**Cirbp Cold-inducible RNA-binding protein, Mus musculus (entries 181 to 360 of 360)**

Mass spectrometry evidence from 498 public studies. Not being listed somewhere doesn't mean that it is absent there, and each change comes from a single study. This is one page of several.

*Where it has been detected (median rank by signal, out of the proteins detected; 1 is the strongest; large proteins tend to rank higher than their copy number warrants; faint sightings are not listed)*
- femur  #3200 of 6200 (1 study)
- blastocyst  #2700 of 4400 (3 studies, 2400 to 2700)
- back skin  #2400 of 3600 (1 study)
- brown adipose tissue  #3200 of 6000 (4 studies, 1700 to 5400)
- fibroblasts  #3700 of 7900 (1 study)
- spinal cord neural stem cells  #3000 of 5400 (1 study)
- kidney  #3400 of 6600 (13 studies, middle half 1700 to 3600)
- right ventricle  #3000 of 4900 (1 study)
- colon epithelium (Mus musculus with Citrobacter rodentium)  #3400 of 6300 (1 study)
- diaphragm  #3300 of 6100 (1 study)
- retinal progenitor cells  #3000 of 4700 (1 study)
- gastruloids  #2900 of 4400 (1 study)
- left ventricle  #3200 of 5200 (2 studies, 3000 to 3400)
- somites  #3900 of 7500 (1 study)
- Th2 cells  #3800 of 7100 (1 study)
- liver sinusoidal endothelial cells  #3600 of 6500 (1 study)
- Hoxb8-derived macrophages  #3200 of 5100 (2 studies, 2400 to 4100)
- proximal colon  #3500 of 5900 (1 study)
- lymph node T cells  #3800 of 7000 (1 study)
- forearm bone  #3600 of 6400 (1 study)
- distal colon  #3500 of 6000 (1 study)
- adipose tissue  #3700 of 6500 (1 study)
- posterior presomitic mesoderm  #3900 of 7400 (1 study)
- spinal cord macrophages  #4200 of 8400 (1 study)
- blood progenitor cells  #4200 of 8300 (1 study)
- anterior presomitic mesoderm  #4000 of 7500 (1 study)
- kidney tubules  #3800 of 6600 (1 study)
- B16-F10 cells  #4100 of 7400 (1 study)
- ileum  #3800 of 6100 (1 study)
- pelvis  #3800 of 6100 (1 study)
- intestinal epithelial cells  #4200 of 7300 (1 study)
- cytotoxic T cells  #4100 of 6800 (3 studies, 2200 to 4300)
- bone marrow inflammatory monocytes  #4200 of 6700 (1 study)
- colon epithelial cells  #4700 of 7300 (2 studies, 4000 to 5400)
- mast cells  #4500 of 6600 (1 study)
- IMG microglial cells  #5000 of 7700 (2 studies, 4900 to 5000)

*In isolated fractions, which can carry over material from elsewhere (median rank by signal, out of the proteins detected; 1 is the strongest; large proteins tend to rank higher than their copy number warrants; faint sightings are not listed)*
- leptotene/zygotene spermatocytes, chromatin  #19 of 1700 (1 study)
- pachytene/diplotene/diakinesis spermatocytes, chromatin  #53 of 2000 (1 study)
- retina, membranes  #120 of 4200 (1 study)
- retina outer nuclear layer, outer nuclear layer  #230 of 3200 (1 study)
- brain, nucleus  #300 of 3100 (1 study)
- brain, pericentric heterochromatin  #310 of 2800 (1 study)
- bone marrow, cytoplasm  #740 of 7300 (1 study)
- cortical cultures, culture medium (Mus musculus with Human alphaherpesvirus 1)  #490 of 2600 (1 study)
- bone marrow-derived dendritic cells, phagosomes  #520 of 2300 (1 study)
- tail tendon, soluble fraction  #550 of 2600 (1 study)
- retina photoreceptor segments, photoreceptor segments  #640 of 3000 (1 study)
- cortical cultures, culture medium  #590 of 2500 (1 study)
- RAW264.7 cells, phagosomes  #640 of 2800 (1 study)
- C2C12 cells, nucleus  #950 of 5800 (1 study)
- iKras PDAC cells, RNA-bound proteins (OOPS interface)  #590 of 2200 (1 study)
- embryonic stem cells, nucleus  #820 of 4200 (1 study)
- pluripotent stem cells, chromatin  #970 of 5600 (1 study)
- brain microvessels, microvascular fragments  #1400 of 9100 (1 study)
- frontal cortex, synaptosomes  #830 of 3100 (1 study)
- cortical neuron soma, soma  #1100 of 5800 (1 study)
- embryonic stem cells, chromatin  #1200 of 4900 (2 studies, 520 to 1800)
- bone marrow, membranes  #1600 of 8500 (1 study)
- kidney, nuclear extract  #1600 of 7200 (1 study)
- lung, nuclear extract  #2000 of 7400 (1 study)

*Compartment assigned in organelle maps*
- nucleus, non-chromatin  E14TG2a cells

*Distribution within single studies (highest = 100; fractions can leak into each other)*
- brain 100, kidney 51, liver 22
- MII oocytes 100, late 1-cell embryo 94, late 2-cell embryo 61, 4-cell embryo 55, down to morula 34
- brain pericentric heterochromatin 100, brain nucleus 90, liver pericentric heterochromatin 9, liver nucleus 6
- microglia 100, cultured microglia 14, BV-2 cells 2
- cerebellum 100, cerebral cortex 55, hippocampus 49
- brain 100, kidney 39, liver 29
- kidney 100, brain 96, heart 79, skeletal muscle 73, down to spleen 23
- paw skin 100, dorsal spinal cord 53, dorsal root ganglion 43, sciatic nerve 21
- olfactory bulb 100, cerebellum 85, tectum 60, septum 56, down to hippocampus 38

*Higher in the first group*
- secreted proteins in concentrated culture supernatant of mouse 9091 pancreatic cancer cells | trametinib plus nintedanib (3 days) vs untreated | 2.8x (n=3)
- secreted proteins in concentrated culture supernatant of mouse 9091 pancreatic cancer cells | trametinib plus nintedanib (7 days) vs untreated | 4.9x (n=3)
- primary B cells from mouse lymph nodes, activated in culture | rapamycin vs no rapamycin, both with anti-IgM + anti-CD40 + IL-4 | 2.7x (n=3)
- primary B cells from mouse lymph nodes | MYCi361 vs untreated, both activated | 1.6x (n=3)
- single pre-implantation mouse embryos | L-carnitine vs none, both under mTOR inhibitor for 2 days | 1.5x (n=5)
- brainstem of 10-day-old mice | Pex2 knockout vs control | 1.7x (n=5)
- C2C12 mouse myoblast cells | Zbed6 knockout vs wild type | 1.7x
- anti-CD3-activated CD8 T cells from spleens of OT-I/Cas9 mice, expanded in culture | Tmed10 knockout vs non-targeting control sgRNA | 1.5x (n=6)
- cerebellum of 10-day-old mice | Pex2 knockout vs control | 1.9x (n=5)
- cerebral cortex of 10-day-old mice | Pex2 knockout vs control | 1.9x (n=5)
- cochleae of male BALB/c mice vs cochleae of adult male BALB/c mice | neonatal vs normal-hearing adult | 6.9x (n=3)
- mouse embryonic stem cell-derived gastruloids | 96 h vs 0 h | quantified only in 96 h (n=3)
- mouse HL-1 cardiomyocyte cells | hypoxia (10% O2) 48 h vs normoxia | 2x (n=3)
- intestinal epithelial cells isolated from the colon of mice | wild-type Citrobacter rodentium infection vs uninfected | 1.8x (n=2)
- kidney of adult mice | unilateral ureteral obstruction vs sham operation | 2.1x (n=5)
- kidney of adult male C57BL/6 mice | sepsis-associated acute kidney injury vs sepsis without kidney injury, both 24 h after LPS | 1.7x (n=6)
- Lgr5-high intestinal stem cells sorted from small intestinal crypts of old mice | dietary restriction vs ad libitum feeding | 2.3x (n=4)
- liver of C57BL/6N-background mice | Apc/Smad4 intestinal cancer cachexia vs wild-type littermates, females | 2.6x (n=2)
- liver of BALB/c nude mice | SEKI melanoma xenograft cachexia vs tumour-free controls, females | 1.6x (n=2)
- liver of BALB/c nude mice | SEKI melanoma xenograft cachexia vs tumour-free controls, males | 1.5x (n=2)
- livers of adult female mice after 24 h fasting | hepatocyte Tsc1 knockout with RagA GTP vs wild type | 2x (n=4)
- liver of mice | liver-specific Lonp1 knockout vs wild type | 1.9x (n=3)
- lungs of adult mice with doxycycline-inducible Nedd4-2 deletion in lung epithelial cells and littermate controls | pirfenidone vs vehicle in Nedd4-2 conditional knockout mice | 1.7x (n=8)
- quiescent primary lung fibroblasts from mice, grown to confluence in culture | 32 °C vs 37 °C, both in 350 mOsm/l medium | 3.6x (n=2)
- cultured primary mouse mast cells | IL-4 vs untreated | 2.5x (n=4)
- cultured primary mouse mast cells | IgE and IL-4 vs untreated | 3.7x (n=4)
- cultured primary mouse mast cells | IgE and IL-33 vs untreated | 2.5x (n=4)
- cultured primary mouse mast cells | IL-4 and IL-33 vs untreated | 3.6x (n=4)
- cultured primary mouse mast cells | IgE, IL-4 and IL-33 vs untreated | 2.8x (n=4)
- neocortex lysate of CD-1 mice | E15.5 vs E14 | 1.8x (n=3)
- tibialis anterior skeletal muscle of adult mice | p300/CBP double knockout (day 5) vs wild type | 1.9x (n=3)
- skeletal muscle of C57BL/6N mice | CAG-TFAM overexpression vs control | 3.9x (n=4)
- small intestinal crypts of old mice | dietary restriction vs ad libitum feeding | 2.6x (n=4)
- sorted male germ cells from mouse testis | early diplotene vs late pachytene spermatocytes | 1.8x (n=3)

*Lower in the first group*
- aorta arch of adult male Ldlr-/- mice | high-fat diet vs normal chow diet | 1.5x (n=5)
- primary B cells from mouse lymph nodes | activated vs naive | 1.6x (n=3)
- CD19+ B cells sorted from lymph nodes of adult C57BL/6 mice | LPS and IL-4 (24 h) vs naive | 1.8x (n=3)
- splenic CD23+ B cells from mice, purified and stimulated in vitro | TLR9 ligand added vs none, in wild-type B cells stimulated with anti-IgM and anti-CD40 | 2.2x (n=4)
- splenic CD23+ B cells from mice, purified and stimulated in vitro | TLR9 ligand added vs none, in Rock1 knockout B cells stimulated with anti-IgM and anti-CD40 | 2.2x (n=4)
- B cells purified from lymph nodes of adult C57BL/6 mice | anti-CD40 + IL-4 (40 h) vs naive | 5.8x (n=3)
- B cells purified from lymph nodes of adult C57BL/6 mice | anti-IgM (40 h) vs naive | 3.1x (n=3)
- B cells purified from lymph nodes of adult C57BL/6 mice | anti-IgM + anti-CD40 (40 h) vs naive | 4.5x (n=3)
- B cells purified from lymph nodes of adult C57BL/6 mice | anti-IgM + anti-CD40 + IL-4 (40 h) vs naive | 7.6x (n=3)
- B cells purified from lymph nodes of adult C57BL/6 mice | anti-IgM + IL-4 (40 h) vs naive | 7.8x (n=3)
- biceps femoris muscle of young mice | voluntary wheel running vs sedentary, female mice at ZT4 | 2x (n=3)
- brain of C57BL/6J mice | 4 weeks vs 1 week of age | 3.3x (n=9)
- crude synaptic vesicle fraction from brains of mice | 3 months vs 1 month old, wild type | 2.1x (n=3)
- C2C12 mouse myotubes | sorafenib vs DMSO | 2.1x (n=3)
- primary CD4+ T cells from mice transduced with an empty vector | CD3/CD28 activation for 24 h vs non-stimulated, empty vector | 2.6x (n=4)
- primary CD4+ T cells from mice transduced with an empty vector | CD3/CD28 activation for 48 h vs non-stimulated, empty vector | 5.3x (n=4)
- CD8+ T cells from wild-type mice | CD3/CD28 stimulation for 48 h vs not stimulated, Foxk1 knockout | 4.1x (n=4)
- mouse embryonic fibroblasts and early iPSC colonies during reprogramming with Yamanaka factors | day 3 vs day 0 of reprogramming, wild-type | 2.1x (n=3)
- mouse embryonic fibroblasts and early iPSC colonies during reprogramming with Yamanaka factors | day 3 vs day 0 of reprogramming, CYLD-deficient | 2.1x (n=3)
- mouse E14Tg2a embryonic stem cells | serum/LIF steady state vs 2iL ground state | 1.9x (n=3)
- mouse E14Tg2a embryonic stem cells | epiblast-like stem cells (72 h) vs 2iL ground state | 1.6x (n=3)
- mouse E14Tg2a embryonic stem cells | 2iL to serum/LIF for 3 days vs 2iL | 2x (n=3)
- mouse E14Tg2a embryonic stem cells | 2iL to serum/LIF for 7 days vs 2iL | 1.8x (n=3)
- cranial motor neurons induced from mouse embryonic stem cells | cyclopiazonic acid (36 h) vs untreated | 1.7x (n=2)
- kidney of C57BL/6J mice | 4 weeks vs 1 week of age | 4.9x (n=10)
- mouse oocytes and preimplantation embryos | late 2-cell embryo vs late 1-cell embryo | 1.5x (n=3)
- Lin-negative leukemia stem cells sorted from spleens of leukemic mice | Slc6a6 (TauT) knockout vs wild type | 2.3x (n=5)
- liver of C57BL/6J mice | 4 weeks vs 1 week of age | 2.6x (n=10)
- lungs of adult mice with doxycycline-inducible Nedd4-2 deletion in lung epithelial cells and littermate controls | Nedd4-2 conditional knockout vs control, both on vehicle food | 2.1x (n=8)
- macrophages differentiated in culture from mouse Hoxb8 progenitors with M-CSF | LPS (100 ng/ml, 24 h) vs untrained | 1.7x (n=4)
- macrophages differentiated in culture from mouse Hoxb8 progenitors with M-CSF | poly(I:C) (10 µg/ml, 24 h) vs untrained | 1.7x (n=4)
- naive CD4+ T cells purified from spleens of mice | 24 h activation with anti-CD3/CD28 vs resting, young mice | 2.1x (n=3)
- oocytes isolated from mouse ovaries | postnatal day 5 vs day 2 | 3x (n=6)
- oocytes isolated from mouse ovaries | postnatal day 15 vs day 10 | 2.5x (n=6)
- oocytes isolated from mouse ovaries | postnatal day 21 vs day 15 | 1.8x (n=6)
- pancreatic islets of female mice | beta-cell Vps41 knockout vs floxed control | 1.8x (n=3)
- primary hepatocytes isolated from liver of adult male C57BL/6NTac mice and 2D-cultured vs liver of adult male C57BL/6NTac mice | 24 h 2D culture of primary hepatocytes vs whole liver | 5.1x (n=8)
- mouse RAW264.7 macrophage cell line | IFN-γ and LPS (24 h) vs untreated | 2.1x (n=3, technical repeats)
- phagosomes isolated from RAW264.7 mouse macrophages | IFN-γ activation vs resting | 3.3x (n=3)
- sorted male germ cells from mouse testis | round spermatids vs late diplotene spermatocytes | 1.7x (n=3)
- skin of mice | skin incision vs sham | 1.7x (n=3)
- back skin of adult mice | imiquimod with vehicle gel vs vehicle gel only | 1.5x (n=6)
- flow-sorted splenic CD4+ T cells from Plasmodium chabaudi-infected mice at day 6 of infection | activated (CD11a-positive) vs control (CD11a-negative) CD4+ T cells, in wild-type mice | 2.6x (n=3)
- testis of 11-month-old male mice | human aromatase overexpression (AROM+) vs wild type | 2.3x (n=3)
- in vitro polarised CD4+ T cells from spleen and lymph nodes of mice | pathogenic Th2 (TSLP + anti-GITR) vs classical Th2 polarisation, in HDAC1 knockout cells | 1.5x (n=4)

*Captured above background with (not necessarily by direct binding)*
- brain tissue of wild-type and R6/2 Huntington's disease model mice, co-immunoprecipitation | anti-RBM5 mouse antibody pull-down vs no-antibody control, R6/2 model | 3.3x (n=4)
- RNA-bound peptides from brain cells of 12-week-old wild-type and R6/2 Huntington's disease model mice | UV cross-linked vs non-cross-linked, wild type | quantified only in WT UV (n=5)
- RNA-bound peptides from brain cells of 12-week-old wild-type and R6/2 Huntington's disease model mice | UV cross-linked vs non-cross-linked, R6/2 model | 40x (n=5)
- streptavidin pull-downs from mouse cells expressing ectromelia virus C15 protein constructs | C15-TurboID proximity labeling vs 802-TurboID control | 2.8x (n=5)
- nuclear extracts of mouse embryonic stem cells incubated with beads | Klf2 pull-down vs control pull-down | quantified only in Klf2 pull-down (n=2, technical repeats)
- EU-RNA click-chemistry pull-downs from mouse embryonic stem cells | EU-labelled vs no-EU control, 0 h of NANOG degradation | quantified only in EU 0 h (n=3)
- EU-RNA click-chemistry pull-downs from mouse embryonic stem cells | EU-labelled vs no-EU control, 2 h of NANOG degradation | quantified only in EU 2 h (n=3)
- EU-RNA click-chemistry pull-downs from mouse embryonic stem cells | EU-labelled vs no-EU control, 6 h of NANOG degradation | quantified only in EU 6 h (n=3)
- chromatin immunoprecipitates from formaldehyde-crosslinked lung of C57BL/6N mice | CLOCK pull-down vs IgG control, ZT4 | quantified only in CLOCK ZT4 (n=3)

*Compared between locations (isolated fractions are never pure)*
- Mus musculus | brain capillary fraction vs whole brain lysate | 2.2x lower (n=4)
- Mus musculus | cerebellum vs frontal cortex | 1.9x higher (n=8)
- Mus musculus | GFP-positive interneurons vs GFP-negative cells, both from sham mice | 2x higher (n=6)
- Mus musculus | GFP-positive interneurons vs GFP-negative cells, both sham | 2.5x higher (n=6)
- Mus musculus | dentate gyrus granule cells vs CA pyramidal cells | 2.8x higher (n=2)
- Mus musculus | hippocampus vs cerebral cortex | 1.9x lower (n=16)
- Mus musculus | kidney vs brain | 2x lower (n=2)
- Mus musculus | kidney vs brain | 2.6x lower (n=2)
- Mus musculus nuclear extract | kidney vs liver, ZT4 | 1.7x higher (n=3)
- Mus musculus nuclear extract | kidney vs liver, ZT7 | 3.2x higher (n=3)
- Mus musculus | Lgr5-high cells vs Lgr5-low cells | 1.7x higher (n=12)
- Mus musculus | liver vs brain | 4.6x lower (n=2)
- Mus musculus | liver vs brain | 3.5x lower (n=2)
- mouse neural stem cells | nucleus vs whole cell input | 1.8x higher (n=4)
- mouse neural stem cells | nucleus vs cytosol | 1.6x higher (n=4)
- Mus musculus | sorted mast cells vs total peritoneal exudate cells | 3.3x lower (n=6)
- Mus musculus | preCFU-E vs preMegE, both wild type | 1.8x lower (n=3)
- Mus musculus | outer nuclear layer vs photoreceptor segments, in control mice | 3.2x higher (n=6)
- Mus musculus T-cell blasts | TIS vs parental cell lysate | quantified only in CD4 T cells (n=3)
- Mus musculus T-cell blasts | CD8+ vs CD4+ T-cell blast lysate | 1.8x lower (n=3)
- soleus muscle of mice, dissected into parts | tendon vs central muscle | 2.3x lower (n=4)
- soleus muscle of mice, dissected into parts | tendon vs muscle-tendon junction | 2.4x lower (n=4)